TAE1, Alpha N-terminal protein methyltransferase 1 in Saccharomyces cerevisiae [P38340]

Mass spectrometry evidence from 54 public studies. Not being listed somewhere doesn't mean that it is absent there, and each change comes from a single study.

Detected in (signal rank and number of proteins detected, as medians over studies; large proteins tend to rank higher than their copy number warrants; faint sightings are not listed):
* cultured cells | rank 1500 of 3600 (49 studies, middle half 1300 to 1900)

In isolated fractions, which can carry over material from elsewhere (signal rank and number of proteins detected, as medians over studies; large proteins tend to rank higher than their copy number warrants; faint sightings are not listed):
* cultured cells, nucleus | rank 780 of 3300 (1 study)

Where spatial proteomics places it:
* cytosol | yeast cells

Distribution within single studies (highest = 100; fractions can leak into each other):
* fractions of cultured cells: cytosol 100, 1,000 g pellet 12, 3,000 g pellet 12, 24,000 g pellet 9, down to 78,000 g pellet 6

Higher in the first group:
* Saccharomyces cerevisiae anchor-away strain cells | 42 °C for 30 min vs 25 °C, control strain | 1.7x (n=3)
* Saccharomyces cerevisiae anchor-away strain cells | 42 °C for 30 min vs 25 °C, Hsf1-depleted Msn2/4-deleted cells | 2.6x (n=3)

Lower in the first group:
* soluble fraction of Saccharomyces cerevisiae cultures | 46 °C for 30 min vs 25 °C | quantified only in 25 °C (n=3)
* Saccharomyces cerevisiae cells | 42 °C for 60 min vs 25 °C, wild type | 3x (n=3)
* Saccharomyces cerevisiae cells | 42 °C for 60 min vs 25 °C, Hsf1-depleted Msn2/4-deleted cells | 9.9x (n=3)
* Saccharomyces cerevisiae cells | Hsf1 depletion with Msn2/Msn4 deletion vs wild type, at 42 °C for 60 min | 3.7x (n=3)
* Saccharomyces cerevisiae cells | ethanol vs glucose as carbon source, wild type | 1.7x (n=4)

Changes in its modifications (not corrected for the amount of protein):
* S186 phosphorylation (P38340): Saccharomyces cerevisiae cells grown in SD medium | heat shock vs exponential growth, both untreated | quantified only in heat shock untreated (n=3)
* S55 phosphorylation (P38340): Saccharomyces cerevisiae wild-type cells grown in synthetic dextrose complete medium | nitrogen starvation vs exponential growth, wild type | 6.2x lower (n=6)